Felis catus Glyoxalase domain containing 4 (GLOD4)

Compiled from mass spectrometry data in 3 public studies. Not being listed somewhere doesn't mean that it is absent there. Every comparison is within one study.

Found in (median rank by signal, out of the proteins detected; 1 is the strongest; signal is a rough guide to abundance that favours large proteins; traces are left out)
  oocytes	no. 310 of 3200 (1 study)
  skeletal muscle	no. 660 of 2100 (1 study)
  heart	no. 350 of 530 (1 study)
  connective tissue	no. 820 of 1800 (1 study)